**Rhizobium favelukesii infA Translation initiation factor IF-1 [W6RQ19]**

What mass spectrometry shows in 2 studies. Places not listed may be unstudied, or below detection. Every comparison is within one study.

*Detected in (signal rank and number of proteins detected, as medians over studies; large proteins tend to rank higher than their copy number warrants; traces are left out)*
cultured cells; #220 of 3300 (1 study)

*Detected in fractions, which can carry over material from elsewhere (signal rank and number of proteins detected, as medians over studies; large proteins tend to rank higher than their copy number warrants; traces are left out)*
cultured cells, cytosol; #260 of 1800 (1 study)
cultured cells, culture medium; #260 of 1000 (1 study)